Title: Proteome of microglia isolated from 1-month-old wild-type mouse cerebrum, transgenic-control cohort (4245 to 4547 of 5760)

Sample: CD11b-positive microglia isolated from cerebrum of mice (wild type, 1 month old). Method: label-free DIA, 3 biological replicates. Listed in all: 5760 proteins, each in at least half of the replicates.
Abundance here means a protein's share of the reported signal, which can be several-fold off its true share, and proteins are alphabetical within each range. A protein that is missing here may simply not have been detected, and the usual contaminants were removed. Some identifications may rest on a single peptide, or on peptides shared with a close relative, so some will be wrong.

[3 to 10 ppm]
Long-chain-fatty-acid--CoA ligase 6 (Acsl6); Afadin (Afdn); Adenylate kinase 4, mitochondrial (Ak4); A-kinase anchor protein 5 (Akap5); A-kinase anchor protein 8 (Akap8); Aldo-keto reductase family 1 member C13 (Akr1c13); AKT-interacting protein (Aktip); UDP-N-acetylglucosamine transferase subunit ALG14 (Alg14); Apolipoprotein D (Apod); Arginase-1 (Arg1); ADP-ribosylation factor-like protein 4C (Arl4c); Armadillo-like helical domain-containing protein 3 (Armh3); Activating signal cointegrator 1 complex subunit 3 (Ascc3); Transcription regulator protein BACH1 (Bach1); BAG family molecular chaperone regulator 3 (Bag3); 2-oxoisovalerate dehydrogenase subunit alpha, mitochondrial (Bckdha); Dual E2 ubiquitin-conjugating enzyme/E3 ubiquitin-protein ligase BIRC6 (Birc6); BLOC-1-related complex subunit 7 (Borcs7); Golgi-resident adenosine 3',5'-bisphosphate 3'-phosphatase (Bpnt2); Bromodomain-containing protein 3 (Brd3); Guanine nucleotide exchange factor C9orf72 homolog (C9orf72).
Calcitonin gene-related peptide type 1 receptor (Calcrl); Guided entry of tail-anchored proteins factor CAMLG (Camlg); Caspase-9 (Casp9); Caveolin-1 (Cav1); Coiled-coil domain-containing protein 43 (Ccdc43); Mitochondrial potassium channel (Ccdc51); Coiled-coil domain-containing protein 9 (Ccdc9); Cerebral cavernous malformations protein 2 homolog (Ccm2); Cyclin-K (Ccnk); Codanin-1 (Cdan1); Anaphase-promoting complex subunit CDC26 (Cdc26); Cyclin-dependent kinase 2 (Cdk2); Cyclin-dependent kinase 9 (Cdk9); Cilia- and flagella-associated protein 36 (Cfap36); Cilia- and flagella-associated protein 418 (Cfap418); CCR4-NOT transcription complex subunit 10 (Cnot10); CCR4-NOT transcription complex subunit 7 (Cnot7); Cytochrome c oxidase assembly factor 6 homolog (Coa6); Conserved oligomeric Golgi complex subunit 3 (Cog3); Conserved oligomeric Golgi complex subunit 5 (Cog5); Cytochrome c oxidase subunit 7A2-like, mitochondrial (Cox7a2l).
Cleavage stimulation factor subunit 2 tau variant (Cstf2t); RNA polymerase II subunit A C-terminal domain phosphatase (Ctdp1); Homeobox protein cut-like 1 (Cux1); Cysteine and histidine-rich protein 1 (Cyhr1); Ubiquitin carboxyl-terminal hydrolase CYLD (Cyld); Dual adapter for phosphotyrosine and 3-phosphotyrosine and 3-phosphoinositide (Dapp1); Lariat debranching enzyme (Dbr1); mRNA-decapping enzyme 1A (Dcp1a); Probable ATP-dependent RNA helicase DDX47 (Ddx47); DENN domain-containing protein 1B (Dennd1b); DENN domain-containing protein 4B (Dennd4b); Diacylglycerol kinase zeta (Dgkz); Death-inducer obliterator 1 (Dido1); Disco-interacting protein 2 homolog A (Dip2a); DnaJ homolog subfamily C member 17 (Dnajc17); Protein DPCD (Dpcd); 2-(3-amino-3-carboxypropyl)histidine synthase subunit 1 (Dph1); Inactive dipeptidyl peptidase 10 (Dpp10); DNA damage-regulated autophagy modulator protein 2 (Dram2); Desmoplakin (Dsp); Dual specificity tyrosine-phosphorylation-regulated kinase 1A (Dyrk1a).
EEIG family member 2 (Eeig2); Egl nine homolog 1 (Egln1); Engulfment and cell motility protein 2 (Elmo2); Ectonucleoside triphosphate diphosphohydrolase 5 (Entpd5); Epsin-2 (Epn2); Exosome complex component MTR3 (Exosc6); 40-kDa huntingtin-associated protein (F8a1); FYVE, RhoGEF and PH domain-containing protein 4 (Fgd4); Flotillin-2 (Flot2); FERM domain-containing protein 4B (Frmd4b); FUN14 domain-containing protein 1 (Fundc1); Polypeptide N-acetylgalactosaminyltransferase 16 (Galnt16); Polypeptide N-acetylgalactosaminyltransferase 4 (Galnt4); Glutamyl-tRNA(Gln) amidotransferase subunit B, mitochondrial (Gatb); 2-amino-3-ketobutyrate coenzyme A ligase, mitochondrial (Gcat); Glutamate--cysteine ligase regulatory subunit (Gclm); Ganglioside-induced differentiation-associated protein 2 (Gdap2); GDP-D-glucose phosphorylase 1 (Gdpgp1); Vitamin K-dependent gamma-carboxylase (Ggcx); Glutathione hydrolase 5 proenzyme (Ggt5); Beta-galactosidase-1-like protein (Glb1l).
Guanine nucleotide-binding protein subunit beta-4 (Gnb4); EKC/KEOPS complex subunit GON7 (Gon7); Golgi-associated PDZ and coiled-coil motif-containing protein (Gopc); Golgi reassembly-stacking protein 1 (Gorasp1); Golgi SNAP receptor complex member 1 (Gosr1); G-protein coupled receptor 183 (Gpr183); G protein-coupled receptor kinase 6 (Grk6); Glutamate-rich WD repeat-containing protein 1 (Grwd1); Translation factor Guf1, mitochondrial (Guf1); Very-long-chain (3R)-3-hydroxyacyl-CoA dehydratase 2 (Hacd2); Polyamine deacetylase HDAC10 (Hdac10); HEAT repeat-containing protein 6 (Heatr6); Protein HEXIM1 (Hexim1); HIG1 domain family member 1A, mitochondrial (Higd1a); High mobility group protein HMG-I/HMG-Y (Hmga1); Homer protein homolog 3 (Homer3); Iron-sulfur cluster co-chaperone protein HscB (Hscb); Iron-sulfur cluster assembly factor IBA57, mitochondrial (Iba57); Intercellular adhesion molecule 5 (Icam5); NF-kappa-B essential modulator (Ikbkg); DNA-binding protein Ikaros (Ikzf1).
Interleukin-6 receptor subunit beta (Il6st); Type II inositol 1,4,5-trisphosphate 5-phosphatase (Inpp5b); Integrator complex subunit 11 (Ints11); Interferon regulatory factor 2 (Irf2); Interferon regulatory factor 9 (Irf9); Voltage-gated potassium channel subunit beta-2 (Kcnab2); Kinesin-like protein KIF21A (Kif21a); L-2-hydroxyglutarate dehydrogenase, mitochondrial (L2hgdh); Leptin receptor overlapping transcript-like 1 (Leprotl1); Galectin-related protein (Lgalsl); E3 ubiquitin-protein transferase MAEA (Maea); MAPK-interacting and spindle-stabilizing protein-like (Mapk1ip1l); C-Jun-amino-terminal kinase-interacting protein 3 (Mapk8ip3); Metallo-beta-lactamase domain-containing protein 1 (Mblac1); DNA replication licensing factor MCM3 (Mcm3); Mini-chromosome maintenance complex-binding protein (Mcmbp); eEF1A lysine and N-terminal methyltransferase (Mettl13); N(6)-adenosine-methyltransferase catalytic subunit METTL3 (Mettl3); Mitofusin-1 (Mfn1); Calcium uptake protein 1, mitochondrial (Micu1); Ubiquitin carboxyl-terminal hydrolase MINDY-1 (Mindy1).
Multiple inositol polyphosphate phosphatase 1 (Minpp1); GATOR2 complex protein MIOS (Mios); Target of rapamycin complex subunit LST8 (Mlst8); Carbohydrate-responsive element-binding protein (Mlxipl); Myelin-associated oligodendrocyte basic protein (Mobp); Double-strand break repair protein MRE11 (Mre11); Large ribosomal subunit protein uL10m (Mrpl10); Large ribosomal subunit protein uL14m (Mrpl14); Large ribosomal subunit protein uL16m (Mrpl16); Large ribosomal subunit protein bL28m (Mrpl28); Large ribosomal subunit protein mL38 (Mrpl38); Large ribosomal subunit protein mL39 (Mrpl39); Large ribosomal subunit protein mL41 (Mrpl41); Small ribosomal subunit protein mS31 (Mrps31); Metastasis-associated protein MTA3 (Mta3); Phosphatidylinositol-3-phosphate phosphatase MTMR1 (Mtmr1); Myotubularin-related protein 10 (Mtmr10); Phosphatidylinositol-3,5-bisphosphate 3-phosphatase MTMR3 (Mtmr3); Mitochondrial transcription rescue factor 1 (Mtres1); Microsomal triglyceride transfer protein large subunit (Mttp); Mevalonate kinase (Mvk).
Nuclear receptor coactivator 5 (Ncoa5); NADH dehydrogenase [ubiquinone] 1 alpha subcomplex assembly factor 3 (Ndufaf3); NADH dehydrogenase [ubiquinone] 1 alpha subcomplex assembly factor 4 (Ndufaf4); Neurofilament heavy polypeptide (Nefh); NF-kappa-B inhibitor epsilon (Nfkbie); Nipped-B-like protein (Nipbl); NF-kappa-B inhibitor-interacting Ras-like protein 2 (Nkiras2); Nicotinamide/nicotinic acid mononucleotide adenylyltransferase 1 (Nmnat1); Nuclear respiratory factor 1 (Nrf1); Neurexin-1 (Nrxn1); Sterol-4-alpha-carboxylate 3-dehydrogenase, decarboxylating (Nsdhl); Protein FAN (Nsmaf); 5'-nucleotidase domain-containing protein 1 (Nt5dc1); Peroxisomal coenzyme A diphosphatase NUDT7 (Nudt7); Nuclear pore complex protein Nup50 (Nup50); Opioid growth factor receptor-like protein 1 (Ogfrl1); Noelin (Olfm1); OTU domain-containing protein 7B (Otud7b); p21-activated protein kinase-interacting protein 1 (Pak1ip1); PAN2-PAN3 deadenylation complex subunit Pan3 (Pan3); Pantothenate kinase 3 (Pank3).
Poly(ADP-ribose) glycohydrolase (Parg); Protein mono-ADP-ribosyltransferase PARP12 (Parp12); Calmodulin regulator protein PCP4 (Pcp4); ProSAAS (Pcsk1n); Phosducin-like protein (Pdcl); cGMP-dependent 3',5'-cyclic phosphodiesterase (Pde2a); Peroxisomal biogenesis factor 19 (Pex19); CDP-diacylglycerol--glycerol-3-phosphate 3-phosphatidyltransferase, mitochondrial (Pgs1); Phagosome assembly factor 1 (Phaf1); Phosphorylated adapter RNA export protein (Phax); Phosphatidylinositol 4,5-bisphosphate 3-kinase catalytic subunit alpha isoform (Pik3ca); Pleckstrin homology domain-containing family M member 2 (Plekhm2); Patatin-like phospholipase domain-containing protein 2 (Pnpla2); Podocalyxin (Podxl); DNA polymerase delta subunit 3 (Pold3); DNA-directed RNA polymerase II subunit RPB3 (Polr2c); Protein phosphatase inhibitor 2 (Ppp1r2); Probable threonine protease PRSS50 (Prss50); Myeloblastin (Prtn3); Protein prune homolog 2 (Prune2); 26S proteasome non-ATPase regulatory subunit 10 (Psmd10).
Phosphatidylserine synthase 2 (Ptdss2); Prostaglandin F2 receptor negative regulator (Ptgfrn); Pumilio homolog 2 (Pum2); tRNA pseudouridine synthase-like 1 (Pusl1); UPF0235 protein C15orf40 homolog (Q9CRC3); Ras-specific guanine nucleotide-releasing factor RalGPS2 (Ralgps2); Rap1 GTPase-activating protein 2 (Rap1gap2); E3 ubiquitin-protein ligase RBBP6 (Rbbp6); RanBP-type and C3HC4-type zinc finger-containing protein 1 (Rbck1); RNA-binding protein 5 (Rbm5); Rabenosyn-5 (Rbsn); Reticulocalbin-1 (Rcn1); Replication factor C subunit 5 (Rfc5); Raftlin (Rftn1); Ras and Rab interactor 2 (Rin2); E3 ubiquitin-protein ligase RNF181 (Rnf181); E3 ubiquitin-protein ligase BRE1A (Rnf20); RING finger protein 214 (Rnf214); E3 ubiquitin-protein ligase RNF31 (Rnf31); Protein rogdi homolog (Rogdi); RNA polymerase II-associated protein 3 (Rpap3).
Ribonuclease P protein subunit p30 (Rpp30); U3 small nucleolar RNA-interacting protein 2 (Rrp9); Ribosomal L1 domain-containing protein 1 (Rsl1d1); Retinoic acid receptor RXR-beta (Rxrb); Protein S100-A1 (S100a1); SAYSvFN domain-containing protein 1 (Saysd1); Protein SCO1 homolog, mitochondrial (Sco1); N-terminal kinase-like protein (Scyl1); Selenoprotein S (Selenos); O-phosphoseryl-tRNA(Sec) selenium transferase (Sepsecs); Protein SERAC1 (Serac1); Leukocyte elastase inhibitor A (Serpinb1a); Serine/threonine-protein kinase Sgk3 (Sgk3); SH3 domain-binding protein 2 (Sh3bp2); Endophilin-A1 (Sh3gl2); SHC-transforming protein 1 (Shc1); Sialic acid-binding Ig-like lectin 12 (Siglec12); SLAIN motif-containing protein 2 (Slain2); Sodium-driven chloride bicarbonate exchanger (Slc4a10); Sodium bicarbonate cotransporter 3 (Slc4a7); Sodium-dependent neutral amino acid transporter SLC6A17 (Slc6a17).
Mothers against decapentaplegic homolog 4 (Smad4); Mothers against decapentaplegic homolog 5 (Smad5); Structural maintenance of chromosomes protein 4 (Smc4); Small integral membrane protein 8 (Smim8); Spatacsin (Spg11); Mitochondrial inner membrane m-AAA protease component paraplegin (Spg7); FACT complex subunit SPT16 (Supt16h); Surfeit locus protein 1 (Surf1); Synaptic vesicle glycoprotein 2B (Sv2b); Synapsin-2 (Syn2); Translational activator of cytochrome c oxidase 1 (Taco1); TBC1 domain family member 4 (Tbc1d4); Tubulin-specific chaperone E (Tbce); Tubulin-specific chaperone cofactor E-like protein (Tbcel); Tudor and KH domain-containing protein (Tdrkh); Transcription factor EB (Tfeb); Tuftelin-interacting protein 11 (Tfip11); Protein THEM6 (Them6); Probable tRNA(His) guanylyltransferase (Thg1l); Threonine synthase-like 1 (Thnsl1); THO complex subunit 1 (Thoc1).
THO complex subunit 5 homolog (Thoc5); Toll-like receptor 5 (Tlr5); Transmembrane 9 superfamily member 1 (Tm9sf1); Endosomal/lysosomal proton channel TMEM175 (Tmem175); Transmembrane protein 176B (Tmem176b); Transmembrane protein 205 (Tmem205); Transmembrane protein 245 (Tmem245); Protein O-mannosyl-transferase TMEM260 (Tmem260); Transmembrane protein 50B (Tmem50b); Transmembrane and ubiquitin-like domain-containing protein 1 (Tmub1); Target of EGR1 protein 1 (Toe1); TOM1-like protein 1 (Tom1l1); DNA topoisomerase 1 (Top1); Thiamine pyrophosphokinase 1 (Tpk1); Tubulin polymerization-promoting protein family member 3 (Tppp3); Transformer-2 protein homolog alpha (Tra2a); TraB domain-containing protein (Trabd); TNF receptor-associated factor 2 (Traf2); Tripartite motif-containing protein 14 (Trim14); Tripartite motif-containing protein 3 (Trim3); E3 ubiquitin-protein ligase Trim36 (Trim36).
Cdc42-interacting protein 4 (Trip10); Telomerase RNA component interacting RNase (Trir); tRNA dimethylallyltransferase (Trit1); tRNA methyltransferase 10 homolog C (Trmt10c); Probable tRNA (uracil-O(2)-)-methyltransferase (Trmt44); Tetratricopeptide repeat protein 5 (Ttc5); Terminal uridylyltransferase 4 (Tut4); Ubiquitin-associated protein 2 (Ubap2); (E3-independent) E2 ubiquitin-conjugating enzyme UBE2O (Ube2o); Ubinuclein-2 (Ubn2); E3 ubiquitin-protein ligase UBR1 (Ubr1); Ubiquitin-conjugating enzyme E2 variant 3 (Uevld); Protein unc-13 homolog D (Unc13d); Ubiquinol-cytochrome c reductase complex assembly factor 2 (Uqcc2); Ubiquitin-related modifier 1 (Urm1); Upstream stimulatory factor 1 (Usf1); Ubiquitin carboxyl-terminal hydrolase 25 (Usp25); UV radiation resistance-associated protein (Uvrag); von Hippel-Lindau disease tumor suppressor (Vhl); pre-mRNA 3' end processing protein WDR33 (Wdr33); WD repeat domain phosphoinositide-interacting protein 4 (Wdr45).
PAT complex subunit Asterix (Wdr83os); Exportin-5 (Xpo5); Tyrosine--tRNA ligase, mitochondrial (Yars2); AN1-type zinc finger protein 1 (Zfand1); Zinc finger RNA-binding protein (Zfr); Zinc finger FYVE domain-containing protein 1 (Zfyve1); Zinc finger protein 512 (Znf512); Centromere/kinetochore protein zw10 homolog (Zw10); Zinc finger ZZ-type and EF-hand domain-containing protein 1 (Zzef1).